# I79_018648 – Annexin in Cricetulus griseus

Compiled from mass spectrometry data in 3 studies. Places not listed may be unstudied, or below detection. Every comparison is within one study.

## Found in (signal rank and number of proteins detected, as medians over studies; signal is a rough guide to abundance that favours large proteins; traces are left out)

CHO cells  #69 of 1100 (1 study)

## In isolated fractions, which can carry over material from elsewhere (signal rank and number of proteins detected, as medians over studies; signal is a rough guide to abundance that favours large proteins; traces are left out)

CHO cells, subcellular fractions pooled  #320 of 4600 (1 study)

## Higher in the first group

CHO-K1 cells from 2 L bioreactor fed-batch cultivations | day 7 vs day 3 of fed-batch cultivation | 1.7-fold (n=3)